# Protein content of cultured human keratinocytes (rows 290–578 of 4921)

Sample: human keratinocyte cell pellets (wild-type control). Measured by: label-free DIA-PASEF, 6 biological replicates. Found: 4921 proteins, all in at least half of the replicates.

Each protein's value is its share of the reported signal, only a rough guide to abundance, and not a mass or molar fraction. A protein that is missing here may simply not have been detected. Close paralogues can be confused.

| rank | gene name | protein name | abundance (%) |
| --- | --- | --- | --- |
| 290 | CCT7 | T-complex protein 1 subunit eta | 0.056 |
| 291 | PRDX2 | Peroxiredoxin-2 | 0.056 |
| 292 | SSBP1 | Single-stranded DNA-binding protein, mitochondrial | 0.056 |
| 293 | GPX1 | Glutathione peroxidase 1 | 0.056 |
| 294 | ITGB6 | Integrin beta-6 | 0.056 |
| 295 | ITGB1 | Integrin beta-1 | 0.056 |
| 296 | RPS25 | Small ribosomal subunit protein eS25 | 0.055 |
| 297 | PPP2CA | Serine/threonine-protein phosphatase 2A catalytic subunit alpha isoform | 0.055 |
| 298 | VPS26A | Vacuolar protein sorting-associated protein 26A | 0.055 |
| 299 | PRDX3 | Thioredoxin-dependent peroxide reductase, mitochondrial | 0.055 |
| 300 | LRRC59 | Leucine-rich repeat-containing protein 59 | 0.055 |
| 301 | GSN | Gelsolin | 0.055 |
| 302 | PAICS | Bifunctional phosphoribosylaminoimidazole carboxylase/phosphoribosylaminoimidazole succinocarboxamide synthetase | 0.055 |
| 303 | ETF1 | Eukaryotic peptide chain release factor subunit 1 | 0.055 |
| 304 | GOT2 | Aspartate aminotransferase, mitochondrial | 0.055 |
| 305 | TXNL1 | Thioredoxin-like protein 1 | 0.054 |
| 306 | HSPA4 | Heat shock 70 kDa protein 4 | 0.054 |
| 307 | PSMD7 | 26S proteasome non-ATPase regulatory subunit 7 | 0.054 |
| 308 | FN1 | Fibronectin | 0.054 |
| 309 | RAP1A | Ras-related protein Rap-1A | 0.054 |
| 310 | CKMT1A | Creatine kinase U-type, mitochondrial | 0.054 |
| 311 | ACAT2 | Acetyl-CoA acetyltransferase, cytosolic | 0.054 |
| 312 | C1QBP | Complement component 1 Q subcomponent-binding protein, mitochondrial | 0.053 |
| 313 | YWHAQ | 14-3-3 protein theta | 0.053 |
| 314 | PDCD6IP | Programmed cell death 6-interacting protein | 0.053 |
| 315 | ANXA8 | Annexin A8 | 0.053 |
| 316 | OLA1 | Obg-like ATPase 1 | 0.053 |
| 317 | ACAT1 | Acetyl-CoA acetyltransferase, mitochondrial | 0.053 |
| 318 | SQOR | Sulfide:quinone oxidoreductase, mitochondrial | 0.053 |
| 319 | PHGDH | D-3-phosphoglycerate dehydrogenase | 0.052 |
| 320 | YBX1 | Y-box-binding protein 1 | 0.052 |
| 321 | RPS6 | Small ribosomal subunit protein eS6 | 0.052 |
| 322 | SPTAN1 | Spectrin alpha chain, non-erythrocytic 1 | 0.052 |
| 323 | LAMB3 | Laminin subunit beta-3 | 0.052 |
| 324 | PGRMC2 | Membrane-associated progesterone receptor component 2 | 0.052 |
| 325 | RNH1 | Ribonuclease inhibitor | 0.052 |
| 326 | SLC3A2 | Amino acid transporter heavy chain SLC3A2 | 0.052 |
| 327 | LAMP2 | Lysosome-associated membrane glycoprotein 2 | 0.051 |
| 328 | NT5E | 5'-nucleotidase | 0.051 |
| 329 | KRT86/KRT83/KRT81 | Keratin, type II cuticular Hb6 | 0.051 |
| 330 | COPA | Coatomer subunit alpha | 0.051 |
| 331 | FAU | Ubiquitin-like FUBI-ribosomal protein eS30 fusion protein | 0.051 |
| 332 | FKBP4 | Peptidyl-prolyl cis-trans isomerase FKBP4 | 0.051 |
| 333 | HK1 | Hexokinase-1 | 0.051 |
| 334 | MOGS | Mannosyl-oligosaccharide glucosidase | 0.051 |
| 335 | LGALS3 | Galectin-3 | 0.05 |
| 336 | PCBP1 | Poly(rC)-binding protein 1 | 0.05 |
| 337 | ATP2A2 | Sarcoplasmic/endoplasmic reticulum calcium ATPase 2 | 0.05 |
| 338 | S100A14 | Protein S100-A14 | 0.05 |
| 339 | ETFB | Electron transfer flavoprotein subunit beta | 0.05 |
| 340 | RPS28 | Small ribosomal subunit protein eS28 | 0.05 |
| 341 | XRCC6 | X-ray repair cross-complementing protein 6 | 0.049 |
| 342 | MYOF | Myoferlin | 0.049 |
| 343 | TMED10 | Transmembrane emp24 domain-containing protein 10 | 0.049 |
| 344 | DLST | Dihydrolipoyllysine-residue succinyltransferase component of 2-oxoglutarate dehydrogenase complex, mitochondrial | 0.049 |
| 345 | RPS12 | Small ribosomal subunit protein eS12 | 0.049 |
| 346 | SOD1 | Superoxide dismutase [Cu-Zn] | 0.049 |
| 347 | MAT2A | S-adenosylmethionine synthase isoform type-2 | 0.048 |
| 348 | ABRACL | Costars family protein ABRACL | 0.048 |
| 349 | EPRS1 | Bifunctional glutamate/proline--tRNA ligase | 0.048 |
| 350 | NUDC | Nuclear migration protein nudC | 0.048 |
| 351 | VPS4B | Vacuolar protein sorting-associated protein 4B | 0.048 |
| 352 | OTUB1 | Ubiquitin thioesterase OTUB1 | 0.047 |
| 353 | SLC2A1 | Solute carrier family 2, facilitated glucose transporter member 1 | 0.047 |
| 354 | PCNA | Proliferating cell nuclear antigen | 0.047 |
| 355 | SDCBP | Syntenin-1 | 0.047 |
| 356 | GCN1 | Stalled ribosome sensor GCN1 | 0.047 |
| 357 | MT-CO2 | Cytochrome c oxidase subunit 2 | 0.047 |
| 358 | APRT | Adenine phosphoribosyltransferase | 0.047 |
| 359 | UCHL3 | Ubiquitin carboxyl-terminal hydrolase isozyme L3 | 0.047 |
| 360 | TUFM | Elongation factor Tu, mitochondrial | 0.047 |
| 361 | DYNC1H1 | Cytoplasmic dynein 1 heavy chain 1 | 0.046 |
| 362 | ATP5PO | ATP synthase peripheral stalk subunit OSCP, mitochondrial | 0.046 |
| 363 | H2AC4/H2AC25/H2AC6 | Histone H2A type 1-B/E | 0.046 |
| 364 | RPS5 | Small ribosomal subunit protein uS7 | 0.046 |
| 365 | NOP58 | Nucleolar protein 58 | 0.046 |
| 366 | RUVBL1 | RuvB-like 1 | 0.045 |
| 367 | XRCC5 | X-ray repair cross-complementing protein 5 | 0.045 |
| 368 | NRAS | GTPase NRas | 0.045 |
| 369 | RPL17 | Large ribosomal subunit protein uL22 | 0.045 |
| 370 | SSR4 | Translocon-associated protein subunit delta | 0.045 |
| 371 | SSR1 | Translocon-associated protein subunit alpha | 0.045 |
| 372 | RAB11B | Ras-related protein Rab-11B | 0.045 |
| 373 | CDC42 | Cell division control protein 42 homolog | 0.044 |
| 374 | CYB5R3 | NADH-cytochrome b5 reductase 3 | 0.044 |
| 375 | RPS24 | Small ribosomal subunit protein eS24 | 0.044 |
| 376 | PYGL | Glycogen phosphorylase, liver form | 0.044 |
| 377 | GARS1 | Glycine--tRNA ligase | 0.044 |
| 378 | GLOD4 | Glyoxalase domain-containing protein 4 | 0.044 |
| 379 | ACTR3 | Actin-related protein 3 | 0.044 |
| 380 | CCT6A | T-complex protein 1 subunit zeta | 0.043 |
| 381 | RPS13 | Small ribosomal subunit protein uS15 | 0.043 |
| 382 | ACAA1 | 3-ketoacyl-CoA thiolase, peroxisomal | 0.043 |
| 383 | ACTR1A | Alpha-centractin | 0.043 |
| 384 | CS | Citrate synthase, mitochondrial | 0.043 |
| 385 | TMOD3 | Tropomodulin-3 | 0.043 |
| 386 | ACTR2 | Actin-related protein 2 | 0.042 |
| 387 | ACO2 | Aconitate hydratase, mitochondrial | 0.042 |
| 388 | ALDH7A1 | Alpha-aminoadipic semialdehyde dehydrogenase | 0.042 |
| 389 | HDLBP | Vigilin | 0.042 |
| 390 | SPTBN1 | Spectrin beta chain, non-erythrocytic 1 | 0.042 |
| 391 | PSME1 | Proteasome activator complex subunit 1 | 0.042 |
| 392 | CCT3 | T-complex protein 1 subunit gamma | 0.042 |
| 393 | RPS20 | Small ribosomal subunit protein uS10 | 0.042 |
| 394 | RAB5C | Ras-related protein Rab-5C | 0.041 |
| 395 | CCT4 | T-complex protein 1 subunit delta | 0.041 |
| 396 | RRBP1 | Ribosome-binding protein 1 | 0.041 |
| 397 | JUP | Junction plakoglobin | 0.041 |
| 398 | PSMA6 | Proteasome subunit alpha type-6 | 0.041 |
| 399 | ARF4 | ADP-ribosylation factor 4 | 0.041 |
| 400 | PRKCSH | Glucosidase 2 subunit beta | 0.041 |
| 401 | SRSF3 | Serine/arginine-rich splicing factor 3 | 0.041 |
| 402 | RNPEP | Aminopeptidase B | 0.041 |
| 403 | SFPQ | Splicing factor, proline- and glutamine-rich | 0.041 |
| 404 | MTHFD1 | C-1-tetrahydrofolate synthase, cytoplasmic | 0.041 |
| 405 | DHCR7 | 7-dehydrocholesterol reductase | 0.041 |
| 406 | ATP5MG | ATP synthase F(0) complex subunit g, mitochondrial | 0.041 |
| 407 | EIF4G1 | Eukaryotic translation initiation factor 4 gamma 1 | 0.041 |
| 408 | KRT12 | Keratin, type I cytoskeletal 12 | 0.041 |
| 409 | TMX1 | Thioredoxin-related transmembrane protein 1 | 0.041 |
| 410 | BAX | Apoptosis regulator BAX | 0.04 |
| 411 | KRT15 | Keratin, type I cytoskeletal 15 | 0.04 |
| 412 | HNRNPAB | Heterogeneous nuclear ribonucleoprotein A/B | 0.04 |
| 413 | EIF3A | Eukaryotic translation initiation factor 3 subunit A | 0.04 |
| 414 | RPS21 | Small ribosomal subunit protein eS21 | 0.04 |
| 415 | DDX21 | Nucleolar RNA helicase 2 | 0.039 |
| 416 | UBE2L3 | Ubiquitin-conjugating enzyme E2 L3 | 0.039 |
| 417 | DDX1 | ATP-dependent RNA helicase DDX1 | 0.039 |
| 418 | RPL36 | Large ribosomal subunit protein eL36 | 0.039 |
| 419 | COPZ1 | Coatomer subunit zeta-1 | 0.039 |
| 420 | GLO1 | Lactoylglutathione lyase | 0.039 |
| 421 | RTCB | RNA-splicing ligase RtcB homolog | 0.039 |
| 422 | HMGB1 | High mobility group protein B1 | 0.039 |
| 423 | UBA6 | Ubiquitin-like modifier-activating enzyme 6 | 0.039 |
| 424 | HADHA | Trifunctional enzyme subunit alpha, mitochondrial | 0.039 |
| 425 | CSTB | Cystatin-B | 0.039 |
| 426 | EIF3I | Eukaryotic translation initiation factor 3 subunit I | 0.039 |
| 427 | NLE1 | Notchless protein homolog 1 | 0.039 |
| 428 | UGGT1 | UDP-glucose:glycoprotein glucosyltransferase 1 | 0.038 |
| 429 | TALDO1 | Transaldolase | 0.038 |
| 430 | G6PD | Glucose-6-phosphate 1-dehydrogenase | 0.038 |
| 431 | EIF3H | Eukaryotic translation initiation factor 3 subunit H | 0.038 |
| 432 | RPL28 | Large ribosomal subunit protein eL28 | 0.038 |
| 433 | LASP1 | LIM and SH3 domain protein 1 | 0.038 |
| 434 | EIF2S3 | Eukaryotic translation initiation factor 2 subunit 3 | 0.038 |
| 435 | PSMC5 | 26S proteasome regulatory subunit 8 | 0.038 |
| 436 | FUBP1 | Far upstream element-binding protein 1 | 0.038 |
| 437 | PSMD1 | 26S proteasome non-ATPase regulatory subunit 1 | 0.038 |
| 438 | SLC1A5 | Neutral amino acid transporter B(0) | 0.038 |
| 439 | LIMA1 | LIM domain and actin-binding protein 1 | 0.037 |
| 440 | SEC31A | Protein transport protein Sec31A | 0.037 |
| 441 | TXNDC5 | Thioredoxin domain-containing protein 5 | 0.037 |
| 442 | CAVIN1 | Caveolae-associated protein 1 | 0.037 |
| 443 | ANXA4 | Annexin A4 | 0.037 |
| 444 | FBL | rRNA 2'-O-methyltransferase fibrillarin | 0.037 |
| 445 | GOT1 | Aspartate aminotransferase, cytoplasmic | 0.037 |
| 446 | ADSS2 | Adenylosuccinate synthetase isozyme 2 | 0.037 |
| 447 | UBE2N | Ubiquitin-conjugating enzyme E2 N | 0.036 |
| 448 | ESD | S-formylglutathione hydrolase | 0.036 |
| 449 | PSMB6 | Proteasome subunit beta type-6 | 0.036 |
| 450 | NDRG1 | Protein NDRG1 | 0.036 |
| 451 | HNRNPDL | Heterogeneous nuclear ribonucleoprotein D-like | 0.036 |
| 452 | VAPA | Vesicle-associated membrane protein-associated protein A | 0.036 |
| 453 | NOP2 | 28S rRNA (cytosine(4447)-C(5))-methyltransferase | 0.036 |
| 454 | MVD | Diphosphomevalonate decarboxylase | 0.036 |
| 455 | ESYT1 | Extended synaptotagmin-1 | 0.036 |
| 456 | DDX5 | Probable ATP-dependent RNA helicase DDX5 | 0.035 |
| 457 | SCARB1 | Scavenger receptor class B member 1 | 0.035 |
| 458 | EWSR1 | RNA-binding protein EWS | 0.035 |
| 459 | COPB1 | Coatomer subunit beta | 0.035 |
| 460 | GLS | Glutaminase kidney isoform, mitochondrial | 0.035 |
| 461 | APP | Amyloid-beta precursor protein | 0.035 |
| 462 | HSPH1 | Heat shock protein 105 kDa | 0.035 |
| 463 | RBMX | RNA-binding motif protein, X chromosome | 0.035 |
| 464 | PLIN3 | Perilipin-3 | 0.035 |
| 465 | RSL1D1 | Ribosomal L1 domain-containing protein 1 | 0.035 |
| 466 | RAD23B | UV excision repair protein RAD23 homolog B | 0.035 |
| 467 | ST13 | Hsc70-interacting protein | 0.035 |
| 468 | PALLD | Palladin | 0.035 |
| 469 | HNRNPD | Heterogeneous nuclear ribonucleoprotein D0 | 0.035 |
| 470 | PDHB | Pyruvate dehydrogenase E1 component subunit beta, mitochondrial | 0.035 |
| 471 | GLRX3 | Glutaredoxin-3 | 0.035 |
| 472 | RAB5B | Ras-related protein Rab-5B | 0.034 |
| 473 | NAGK | N-acetyl-D-glucosamine kinase | 0.034 |
| 474 | VPS4A | Vacuolar protein sorting-associated protein 4A | 0.034 |
| 475 | ACSL3 | Fatty acid CoA ligase Acsl3 | 0.034 |
| 476 | IPO5 | Importin-5 | 0.034 |
| 477 | ETFA | Electron transfer flavoprotein subunit alpha, mitochondrial | 0.034 |
| 478 | TJP2 | Tight junction protein 2 | 0.034 |
| 479 | OGDH | 2-oxoglutarate dehydrogenase complex component E1 | 0.034 |
| 480 | EFHD2 | EF-hand domain-containing protein D2 | 0.034 |
| 481 | HLA-A | HLA class I histocompatibility antigen, A alpha chain | 0.034 |
| 482 | TMEM109 | Voltage-gated monoatomic cation channel TMEM109 | 0.033 |
| 483 | SERPINB6 | Serpin B6 | 0.033 |
| 484 | TMED9 | Transmembrane emp24 domain-containing protein 9 | 0.033 |
| 485 | PHB2 | Prohibitin-2 | 0.033 |
| 486 | SUMO2 | Small ubiquitin-related modifier 2 | 0.033 |
| 487 | LETM1 | Mitochondrial proton/calcium exchanger protein | 0.033 |
| 488 | ERP44 | Endoplasmic reticulum resident protein 44 | 0.033 |
| 489 | HMGB3 | High mobility group protein B3 | 0.033 |
| 490 | TPT1 | Translationally-controlled tumor protein | 0.033 |
| 491 | DLD | Dihydrolipoyl dehydrogenase, mitochondrial | 0.033 |
| 492 | LAP3 | Cytosol aminopeptidase | 0.033 |
| 493 | HNRNPL | Heterogeneous nuclear ribonucleoprotein L | 0.033 |
| 494 | SEPTIN9 | Septin-9 | 0.033 |
| 495 | PSMA4 | Proteasome subunit alpha type-4 | 0.033 |
| 496 | PPIF | Peptidyl-prolyl cis-trans isomerase F, mitochondrial | 0.033 |
| 497 | CRKL | Crk-like protein | 0.033 |
| 498 | RPL21 | Large ribosomal subunit protein eL21 | 0.033 |
| 499 | PDLIM7 | PDZ and LIM domain protein 7 | 0.032 |
| 500 | SRSF6 | Serine/arginine-rich splicing factor 6 | 0.032 |
| 501 | LAMA3 | Laminin subunit alpha-3 | 0.032 |
| 502 | SEPTIN7 | Septin-7 | 0.032 |
| 503 | RBBP7 | Histone-binding protein RBBP7 | 0.032 |
| 504 | CALD1 | Caldesmon | 0.032 |
| 505 | EIF2S1 | Eukaryotic translation initiation factor 2 subunit 1 | 0.032 |
| 506 | CNN2 | Calponin-2 | 0.032 |
| 507 | MYDGF | Myeloid-derived growth factor | 0.032 |
| 508 | ANXA6 | Annexin A6 | 0.032 |
| 509 | HADHB | Trifunctional enzyme subunit beta, mitochondrial | 0.032 |
| 510 | FARSB | Phenylalanine--tRNA ligase beta subunit | 0.032 |
| 511 | DHX9 | ATP-dependent RNA helicase A | 0.032 |
| 512 | MYO1B | Unconventional myosin-Ib | 0.032 |
| 513 | HINT1 | Adenosine 5'-monophosphoramidase HINT1 | 0.032 |
| 514 | COX4I1 | Cytochrome c oxidase subunit 4 isoform 1, mitochondrial | 0.032 |
| 515 | GART | Trifunctional purine biosynthetic protein adenosine-3 | 0.032 |
| 516 | RAB18 | Ras-related protein Rab-18 | 0.031 |
| 517 | SLC25A1 | Tricarboxylate transport protein, mitochondrial | 0.031 |
| 518 | DNM1L | Dynamin-1-like protein | 0.031 |
| 519 | CAPRIN1 | Caprin-1 | 0.031 |
| 520 | PSMA7 | Proteasome subunit alpha type-7 | 0.031 |
| 521 | DYNC1LI2 | Cytoplasmic dynein 1 light intermediate chain 2 | 0.031 |
| 522 | IGF2BP2 | Insulin-like growth factor 2 mRNA-binding protein 2 | 0.031 |
| 523 | IARS1 | Isoleucine--tRNA ligase, cytoplasmic | 0.031 |
| 524 | PSMA5 | Proteasome subunit alpha type-5 | 0.031 |
| 525 | CLIC4 | Chloride intracellular channel protein 4 | 0.031 |
| 526 | LYPLA1 | Acyl-protein thioesterase 1 | 0.031 |
| 527 | PDXK | Pyridoxal kinase | 0.031 |
| 528 | RAB14 | Ras-related protein Rab-14 | 0.031 |
| 529 | NUDT5 | ADP-sugar pyrophosphatase | 0.031 |
| 530 | COTL1 | Coactosin-like protein | 0.031 |
| 531 | PGLS | 6-phosphogluconolactonase | 0.031 |
| 532 | PSMD11 | 26S proteasome non-ATPase regulatory subunit 11 | 0.031 |
| 533 | YARS1 | Tyrosine--tRNA ligase, cytoplasmic | 0.031 |
| 534 | SLC7A5 | Large neutral amino acids transporter small subunit 1 | 0.03 |
| 535 | SDHB | Succinate dehydrogenase [ubiquinone] iron-sulfur subunit, mitochondrial | 0.03 |
| 536 | SLC25A24 | Mitochondrial adenyl nucleotide antiporter SLC25A24 | 0.03 |
| 537 | ATP6V1B2 | V-type proton ATPase subunit B, brain isoform | 0.03 |
| 538 | EHD1 | EH domain-containing protein 1 | 0.03 |
| 539 | SSR3 | Translocon-associated protein subunit gamma | 0.03 |
| 540 | HARS1 | Histidine--tRNA ligase, cytoplasmic | 0.03 |
| 541 | ILF2 | Interleukin enhancer-binding factor 2 | 0.03 |
| 542 | RPS11 | Small ribosomal subunit protein uS17 | 0.03 |
| 543 | UNC45A | Protein unc-45 homolog A | 0.03 |
| 544 | NUTF2 | Nuclear transport factor 2 | 0.03 |
| 545 | IMPDH2 | Inosine-5'-monophosphate dehydrogenase 2 | 0.03 |
| 546 | VDAC3 | Non-selective voltage-gated ion channel VDAC3 | 0.03 |
| 547 | ATP1B1 | Sodium/potassium-transporting ATPase subunit beta-1 | 0.03 |
| 548 | ARPC3 | Actin-related protein 2/3 complex subunit 3 | 0.03 |
| 549 | GSTO1 | Glutathione S-transferase omega-1 | 0.03 |
| 550 | PSMB1 | Proteasome subunit beta type-1 | 0.03 |
| 551 | S100A16 | Protein S100-A16 | 0.03 |
| 552 | PLOD2 | Procollagen-lysine,2-oxoglutarate 5-dioxygenase 2 | 0.03 |
| 553 | EHD2 | EH domain-containing protein 2 | 0.03 |
| 554 | CTNND1 | Catenin delta-1 | 0.03 |
| 555 | YWHAB | 14-3-3 protein beta/alpha | 0.03 |
| 556 | SRSF1 | Serine/arginine-rich splicing factor 1 | 0.029 |
| 557 | EBP | 3-beta-hydroxysteroid-Delta(8),Delta(7)-isomerase | 0.029 |
| 558 | COPB2 | Coatomer subunit beta' | 0.029 |
| 559 | PPP1R13L | RelA-associated inhibitor | 0.029 |
| 560 | RPS17 | Small ribosomal subunit protein eS17 | 0.029 |
| 561 | PCBP2 | Poly(rC)-binding protein 2 | 0.029 |
| 562 | EIF3F | Eukaryotic translation initiation factor 3 subunit F | 0.029 |
| 563 | ERO1A | ERO1-like protein alpha | 0.029 |
| 564 | TXNRD1 | Thioredoxin reductase 1, cytoplasmic | 0.029 |
| 565 | PSMC1 | 26S proteasome regulatory subunit 4 | 0.029 |
| 566 | WARS1 | Tryptophan--tRNA ligase, cytoplasmic | 0.029 |
| 567 | ATP5PB | ATP synthase peripheral stalk subunit b, mitochondrial | 0.029 |
| 568 | RPL18A | Large ribosomal subunit protein eL20 | 0.029 |
| 569 | ALDH9A1 | 4-trimethylaminobutyraldehyde dehydrogenase | 0.029 |
| 570 | KHDRBS1 | KH domain-containing, RNA-binding, signal transduction-associated protein 1 | 0.029 |
| 571 | YWHAH | 14-3-3 protein eta | 0.029 |
| 572 | COPG1 | Coatomer subunit gamma-1 | 0.029 |
| 573 | UFM1 | Ubiquitin-fold modifier 1 | 0.029 |
| 574 | ARL6IP5 | PRA1 family protein 3 | 0.029 |
| 575 | ATP5F1C | ATP synthase F(1) complex subunit gamma, mitochondrial | 0.028 |
| 576 | SERBP1 | SERPINE1 mRNA-binding protein 1 | 0.028 |
| 577 | NARS1 | Asparagine--tRNA ligase, cytoplasmic | 0.028 |
| 578 | ACTBL2 | Beta-actin-like protein 2 | 0.028 |